Helicobacter pylori tatB – Sec-independent protein translocase protein TatB

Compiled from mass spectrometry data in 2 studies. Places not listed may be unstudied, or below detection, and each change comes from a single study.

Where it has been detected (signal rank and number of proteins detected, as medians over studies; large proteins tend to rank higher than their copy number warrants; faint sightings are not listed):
• cultured cells  rank 1600 of 2800 (1 study)

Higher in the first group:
• trypsin shaving vs no trypsin, 10 min, unfixed cells — shaving supernatant of live Helicobacter pylori strain J99 cells — quantified only in trypsin 10 min (n=4)
• trypsin shaving vs no trypsin, 30 min, unfixed cells — shaving supernatant of live Helicobacter pylori strain J99 cells — 4.5-fold (n=4)
• trypsin shaving vs no trypsin, 10 min, PFA-fixed cells — shaving supernatant of live Helicobacter pylori strain J99 cells — quantified only in fixed trypsin 10 (n=4)
• trypsin shaving vs no trypsin, 30 min, PFA-fixed cells — shaving supernatant of live Helicobacter pylori strain J99 cells — quantified only in fixed trypsin 30 (n=4)